## Proteins in single cryopreserved cells from mouse trachea [1-212 of 1275]

The trachea of an adult male C57BL/6 mouse was dissociated enzymatically into single cells, and part of the cell suspension was frozen in DMSO and serum before later processing. Cells were stained with Sytox green, a DNA dye that enters only cells whose plasma membrane has become permeable, so damaged cells could be recorded before single-cell proteomics. Individual cells were lysed and digested by nPOP, labelled with TMTpro, and measured with prioritized data acquisition. Intact and membrane-permeable cells are pooled here, and permeable cells can leak soluble proteins.

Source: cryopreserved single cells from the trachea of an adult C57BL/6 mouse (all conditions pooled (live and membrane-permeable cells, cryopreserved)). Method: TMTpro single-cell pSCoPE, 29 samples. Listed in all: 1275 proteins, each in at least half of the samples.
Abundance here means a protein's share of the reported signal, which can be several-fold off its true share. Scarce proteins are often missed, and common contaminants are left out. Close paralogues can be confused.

| Rank | Symbol | Name | Abundance (ppm) |
| --- | --- | --- | --- |
| 1 | Hist1h2ap/Hist1h2ao/Hist1h2an/… | Histone H2A type 1-P | 44000 |
| 2 | Krt19 | Keratin, type I cytoskeletal 19 | 39000 |
| 3 | Krt8 | Keratin, type II cytoskeletal 8 | 35000 |
| 4 | Actb/Actg1 | Actin, cytoplasmic 1 | 31000 |
| 5 | Hist1h2bp/H2bc12/H2bc3/… | Histone H2B type 1-P | 22000 |
| 6 | Cbr2 | Carbonyl reductase [NADPH] 2 | 18000 |
| 7 | Vim | Vimentin | 18000 |
| 8 | H4c1 | Histone H4 | 15000 |
| 9 | Krt7 | Keratin, type II cytoskeletal 7 | 14000 |
| 10 | Lmna | Prelamin-A/C | 13000 |
| 11 | Gstm2 | Glutathione S-transferase Mu 2 | 13000 |
| 12 | Cyp2f2 | Cytochrome P450 2F2 | 12000 |
| 13 | Atp5f1d | ATP synthase F(1) complex subunit delta, mitochondrial | 11000 |
| 14 | H1-3/H1-2 | Histone H1.3 | 11000 |
| 15 | Rpl4 | Large ribosomal subunit protein uL4 | 11000 |
| 16 | Ywhae | 14-3-3 protein epsilon | 9200 |
| 17 | H3-3a/H3c2/H3c1/… | Histone H3.3 | 9200 |
| 18 | Cycs | Cytochrome c, somatic | 8400 |
| 19 | Plec | Plectin | 8300 |
| 20 | Tpm3 | Tropomyosin alpha-3 chain | 8100 |
| 21 | Gsto1 | Glutathione S-transferase omega-1 | 8100 |
| 22 | Col6a1 | Collagen alpha-1(VI) chain | 7800 |
| 23 | Sptan1 | Spectrin alpha chain, non-erythrocytic 1 | 7600 |
| 24 | Ces1d | Carboxylesterase 1D | 7300 |
| 25 | Slc25a4 | ADP/ATP translocase 1 | 6500 |
| 26 | Gsta4 | Glutathione S-transferase A4 | 6400 |
| 27 | Tuba1a/Tuba1b/Tuba3a | Tubulin alpha-1A chain | 6300 |
| 28 | Aldh1a1 | Aldehyde dehydrogenase 1A1 | 6100 |
| 29 | Lmnb1 | Lamin-B1 | 5900 |
| 30 | Hsp90b1 | Endoplasmin | 5700 |
| 31 | Selenbp1/Selenbp2 | Methanethiol oxidase | 5700 |
| 32 | Pdia3 | Protein disulfide-isomerase A3 | 5600 |
| 33 | Hsp90ab1 | Heat shock protein HSP 90-beta | 5400 |
| 34 | Anxa6 | Annexin A6 | 5300 |
| 35 | Prdx6 | Peroxiredoxin-6 | 5300 |
| 36 | Lgals3 | Galectin-3 | 5100 |
| 37 | Anxa2 | Annexin A2 | 5100 |
| 38 | Anxa1 | Annexin A1 | 5000 |
| 39 | Atp5f1a | ATP synthase F(1) complex subunit alpha, mitochondrial | 4700 |
| 40 | Hspa8 | Heat shock cognate 71 kDa protein | 4500 |
| 41 | Nectin4 | Nectin-4 | 4400 |
| 42 | Hspa5 | Endoplasmic reticulum chaperone BiP | 4400 |
| 43 | Eef1a1/Eef1a2 | Elongation factor 1-alpha 1 | 4100 |
| 44 | Myh14 | Myosin-14 | 3900 |
| 45 | Hsp90aa1 | Heat shock protein HSP 90-alpha | 3900 |
| 46 | Atp5f1b | ATP synthase F(1) complex catalytic subunit beta, mitochondrial | 3800 |
| 47 | P4hb | Protein disulfide-isomerase | 3800 |
| 48 | Gstm1 | Glutathione S-transferase Mu 1 | 3800 |
| 49 | Tagln2 | Transgelin-2 | 3800 |
| 50 | Por | NADPH--cytochrome P450 reductase | 3500 |
| 51 | Ptma | Prothymosin alpha | 3500 |
| 52 | Sptbn1 | Spectrin beta chain, non-erythrocytic 1 | 3400 |
| 53 | Ppia | Peptidyl-prolyl cis-trans isomerase A | 3400 |
| 54 | Krt18 | Keratin, type I cytoskeletal 18 | 3400 |
| 55 | Hnrnpm | Heterogeneous nuclear ribonucleoprotein M | 3300 |
| 56 | Cyp2a5/Cyp2a4 | Cytochrome P450 2A5 | 3300 |
| 57 | Flnb | Filamin-B | 3200 |
| 58 | Akr1a1 | Aldo-keto reductase family 1 member A1 | 3200 |
| 59 | Aldh3a1 | Aldehyde dehydrogenase, dimeric NADP-preferring | 3200 |
| 60 | Myh9 | Myosin-9 | 3100 |
| 61 | Flna | Filamin-A | 3100 |
| 62 | Myof | Myoferlin | 3100 |
| 63 | Gsta3 | Glutathione S-transferase A3 | 3100 |
| 64 | Calr | Calreticulin | 3100 |
| 65 | Mdh2 | Malate dehydrogenase, mitochondrial | 3000 |
| 66 | Eno1 | Alpha-enolase | 2900 |
| 67 | Gsn | Gelsolin | 2800 |
| 68 | Prdx1 | Peroxiredoxin-1 | 2800 |
| 69 | Macroh2a1 | Core histone macro-H2A.1 | 2800 |
| 70 | Tkt | Transketolase | 2800 |
| 71 | Atp1a1 | Sodium/potassium-transporting ATPase subunit alpha-1 | 2600 |
| 72 | Anxa5 | Annexin A5 | 2600 |
| 73 | Fmo3 | Flavin-containing monooxygenase 3 | 2600 |
| 74 | Idh2 | Isocitrate dehydrogenase [NADP], mitochondrial | 2500 |
| 75 | Aldh2 | Aldehyde dehydrogenase, mitochondrial | 2500 |
| 76 | Aco2 | Aconitate hydratase, mitochondrial | 2500 |
| 77 | Vars1 | Valine--tRNA ligase | 2400 |
| 78 | Ces1f | Carboxylesterase 1F | 2400 |
| 79 | P4ha1 | Prolyl 4-hydroxylase subunit alpha-1 | 2400 |
| 80 | Myl12b | Myosin regulatory light chain 12B | 2400 |
| 81 | Hnrnpa0 | Heterogeneous nuclear ribonucleoprotein A0 | 2300 |
| 82 | Hnrnpa2b1 | Heterogeneous nuclear ribonucleoproteins A2/B1 | 2300 |
| 83 | Slc25a5 | ADP/ATP translocase 2 | 2300 |
| 84 | Msn | Moesin | 2300 |
| 85 | Actn4 | Alpha-actinin-4 | 2200 |
| 86 | Ppl | Periplakin | 2200 |
| 87 | Hk1 | Hexokinase-1 | 2200 |
| 88 | Gapdh | Glyceraldehyde-3-phosphate dehydrogenase | 2200 |
| 89 | Hba | Hemoglobin subunit alpha | 2200 |
| 90 | Ppib | Peptidyl-prolyl cis-trans isomerase B | 2200 |
| 91 | Adh7 | All-trans-retinol dehydrogenase [NAD(+)] ADH7 | 2200 |
| 92 | Actc1/Acta1/Acta2/… | Actin, alpha cardiac muscle 1 | 2200 |
| 93 | Skp1 | S-phase kinase-associated protein 1 | 2100 |
| 94 | Hspd1 | 60 kDa heat shock protein, mitochondrial | 2100 |
| 95 | Ltf | Lactotransferrin | 2100 |
| 96 | Vdac2 | Non-selective voltage-gated ion channel VDAC2 | 2100 |
| 97 | Tppp3 | Tubulin polymerization-promoting protein family member 3 | 2100 |
| 98 | Acadm | Medium-chain specific acyl-CoA dehydrogenase, mitochondrial | 2000 |
| 99 | Pkm | Pyruvate kinase PKM | 2000 |
| 100 | Tst | Thiosulfate sulfurtransferase | 2000 |
| 101 | Cyb5a | Cytochrome b5 | 2000 |
| 102 | Ezr | Ezrin | 1900 |
| 103 | Tgm2 | Protein-glutamine gamma-glutamyltransferase 2 | 1900 |
| 104 | Arpc2 | Actin-related protein 2/3 complex subunit 2 | 1900 |
| 105 | Etfb | Electron transfer flavoprotein subunit beta | 1900 |
| 106 | Cyb5r3 | NADH-cytochrome b5 reductase 3 | 1800 |
| 107 | Acsf2 | Medium-chain acyl-CoA ligase ACSF2, mitochondrial | 1800 |
| 108 | Dstn | Destrin | 1800 |
| 109 | Hmgb1 | High mobility group protein B1 | 1800 |
| 110 | Slc25a3 | Solute carrier family 25 member 3 | 1800 |
| 111 | Hnrnpk | Heterogeneous nuclear ribonucleoprotein K | 1800 |
| 112 | Clic1 | Chloride intracellular channel protein 1 | 1700 |
| 113 | Ppa1 | Inorganic pyrophosphatase | 1700 |
| 114 | Immt | MICOS complex subunit Mic60 | 1700 |
| 115 | S100a10 | Protein S100-A10 | 1600 |
| 116 | Glud1 | Glutamate dehydrogenase 1, mitochondrial | 1600 |
| 117 | Cltc | Clathrin heavy chain 1 | 1600 |
| 118 | Inmt | Indolethylamine N-methyltransferase | 1600 |
| 119 | Hspa9 | Stress-70 protein, mitochondrial | 1600 |
| 120 | Spr | Sepiapterin reductase | 1600 |
| 121 | Aqp5 | Aquaporin-5 | 1500 |
| 122 | Cyp4b1 | Cytochrome P450 4B1 | 1500 |
| 123 | H1-5 | Histone H1.5 | 1500 |
| 124 | Tubb4b/Tubb4a | Tubulin beta-4B chain | 1500 |
| 125 | S100a6 | Protein S100-A6 | 1500 |
| 126 | Agr2 | Anterior gradient protein 2 homolog | 1500 |
| 127 | Tln1 | Talin-1 | 1500 |
| 128 | H2az2/H2az1 | Histone H2A.V | 1500 |
| 129 | Hspa1a/Hspa1b | Heat shock 70 kDa protein 1A | 1400 |
| 130 | Ncl | Nucleolin | 1400 |
| 131 | Pc | Pyruvate carboxylase, mitochondrial | 1400 |
| 132 | Hnrnpa3 | Heterogeneous nuclear ribonucleoprotein A3 | 1400 |
| 133 | Hyou1 | Hypoxia up-regulated protein 1 | 1400 |
| 134 | Oat | Ornithine aminotransferase, mitochondrial | 1400 |
| 135 | Atp5pd | ATP synthase peripheral stalk subunit d, mitochondrial | 1400 |
| 136 | Gatd3 | Glutamine amidotransferase-like class 1 domain-containing protein 3, mitochondrial | 1400 |
| 137 | Acat1 | Acetyl-CoA acetyltransferase, mitochondrial | 1400 |
| 138 | Dsp | Desmoplakin | 1400 |
| 139 | Acaa2 | 3-ketoacyl-CoA thiolase, mitochondrial | 1400 |
| 140 | H1-4 | Histone H1.4 | 1400 |
| 141 | Hadha | Trifunctional enzyme subunit alpha, mitochondrial | 1300 |
| 142 | Mdh1 | Malate dehydrogenase, cytoplasmic | 1300 |
| 143 | Acan | Aggrecan core protein | 1300 |
| 144 | Ywhaz | 14-3-3 protein zeta/delta | 1300 |
| 145 | Aldoa | Fructose-bisphosphate aldolase A | 1300 |
| 146 | Eci1 | Enoyl-CoA delta isomerase 1, mitochondrial | 1300 |
| 147 | Ndrg1 | Protein NDRG1 | 1300 |
| 148 | Pfn1 | Profilin-1 | 1300 |
| 149 | Hbb-b1/Hbb-b2 | Hemoglobin subunit beta-1 | 1300 |
| 150 | Comp | Cartilage oligomeric matrix protein | 1300 |
| 151 | Tpm4 | Tropomyosin alpha-4 chain | 1200 |
| 152 | Got2 | Aspartate aminotransferase, mitochondrial | 1200 |
| 153 | Pdia4 | Protein disulfide-isomerase A4 | 1200 |
| 154 | Uqcrc2 | Cytochrome b-c1 complex subunit 2, mitochondrial | 1200 |
| 155 | Anxa3 | Annexin A3 | 1200 |
| 156 | Ldha | L-lactate dehydrogenase A chain | 1200 |
| 157 | Ndufa8 | NADH dehydrogenase [ubiquinone] 1 alpha subcomplex subunit 8 | 1200 |
| 158 | Sdha | Succinate dehydrogenase [ubiquinone] flavoprotein subunit, mitochondrial | 1200 |
| 159 | Cs | Citrate synthase, mitochondrial | 1200 |
| 160 | Hnrnpu | Heterogeneous nuclear ribonucleoprotein U | 1200 |
| 161 | Aldh4a1 | Delta-1-pyrroline-5-carboxylate dehydrogenase, mitochondrial | 1200 |
| 162 | Ca5b | Carbonic anhydrase 5B, mitochondrial | 1200 |
| 163 | Ak3 | GTP:AMP phosphotransferase AK3, mitochondrial | 1200 |
| 164 | Adh1 | Alcohol dehydrogenase 1 | 1200 |
| 165 | Taldo1 | Transaldolase | 1200 |
| 166 | Ywhab | 14-3-3 protein beta/alpha | 1200 |
| 167 | Canx | Calnexin | 1200 |
| 168 | Atp1b1 | Sodium/potassium-transporting ATPase subunit beta-1 | 1200 |
| 169 | Nme2 | Nucleoside diphosphate kinase B | 1200 |
| 170 | Tpi1 | Triosephosphate isomerase | 1100 |
| 171 | Acadl | Long-chain specific acyl-CoA dehydrogenase, mitochondrial | 1100 |
| 172 | Arf3/Arf1/Arf5 | ADP-ribosylation factor 3 | 1100 |
| 173 | Calm3/Calm2/Calm1 | Calmodulin-3 | 1100 |
| 174 | Cavin1 | Caveolae-associated protein 1 | 1100 |
| 175 | Cox6c | Cytochrome c oxidase subunit 6C | 1100 |
| 176 | Hadhb | Trifunctional enzyme subunit beta, mitochondrial | 1100 |
| 177 | Fmo2 | Dimethylaniline monooxygenase [N-oxide-forming] 2 | 1100 |
| 178 | Ckap4 | Cytoskeleton-associated protein 4 | 1100 |
| 179 | Rnh1 | Ribonuclease inhibitor | 1100 |
| 180 | Srsf1 | Serine/arginine-rich splicing factor 1 | 1100 |
| 181 | Rps4x | Small ribosomal subunit protein eS4 | 1100 |
| 182 | Cox4i1 | Cytochrome c oxidase subunit 4 isoform 1, mitochondrial | 1100 |
| 183 | Ndufa4 | Cytochrome c oxidase subunit NDUFA4 | 1100 |
| 184 | Rtn4 | Reticulon-4 | 1100 |
| 185 | Cat | Catalase | 1100 |
| 186 | Rps3 | Small ribosomal subunit protein uS3 | 1100 |
| 187 | Pgam1 | Phosphoglycerate mutase 1 | 1100 |
| 188 | Rpl6 | Large ribosomal subunit protein eL6 | 1000 |
| 189 | Pgk1 | Phosphoglycerate kinase 1 | 1000 |
| 190 | Eef2 | Elongation factor 2 | 1000 |
| 191 | Gpd2 | Glycerol-3-phosphate dehydrogenase, mitochondrial | 1000 |
| 192 | Khsrp | Far upstream element-binding protein 2 | 1000 |
| 193 | Dbnl | Drebrin-like protein | 1000 |
| 194 | Ephx1 | Epoxide hydrolase 1 | 1000 |
| 195 | Vcl | Vinculin | 1000 |
| 196 | Sf3b1 | Splicing factor 3B subunit 1 | 1000 |
| 197 | Calu | Calumenin | 1000 |
| 198 | QNG1 | Queuosine 5'-phosphate N-glycosylase/hydrolase | 1000 |
| 199 | Sod2 | Superoxide dismutase [Mn], mitochondrial | 990 |
| 200 | Ckmt1 | Creatine kinase U-type, mitochondrial | 990 |
| 201 | Ogdh | 2-oxoglutarate dehydrogenase complex component E1 | 990 |
| 202 | Pdia6 | Protein disulfide-isomerase A6 | 980 |
| 203 | Pcca | Propionyl-CoA carboxylase alpha chain, mitochondrial | 980 |
| 204 | Uqcrb | Cytochrome b-c1 complex subunit 7 | 980 |
| 205 | Tra2b | Transformer-2 protein homolog beta | 970 |
| 206 | Serpinh1 | Serpin H1 | 970 |
| 207 | Etfa | Electron transfer flavoprotein subunit alpha, mitochondrial | 960 |
| 208 | Ddx39b | Spliceosome RNA helicase Ddx39b | 960 |
| 209 | Nampt | Nicotinamide phosphoribosyltransferase | 950 |
| 210 | Hnrnpc | Heterogeneous nuclear ribonucleoproteins C1/C2 | 940 |
| 211 | Prdx4 | Peroxiredoxin-4 | 930 |
| 212 | Uba1 | Ubiquitin-like modifier-activating enzyme 1 | 930 |

Airway epithelial proteins rank high: keratins 19, 8 and 7 sit near the top, next to the club-cell enzymes carbonyl reductase 2 and cytochrome P450 2F2. Several glutathione S-transferases (Mu 2, A4, omega-1) and aldehyde dehydrogenase 1A1 point to the detoxifying capacity of the airway lining. Vimentin and collagen VI also appear, which reflects stromal cells in the dissociated tissue. All cells come from a single mouse, so the replicates are cells, not separate animals.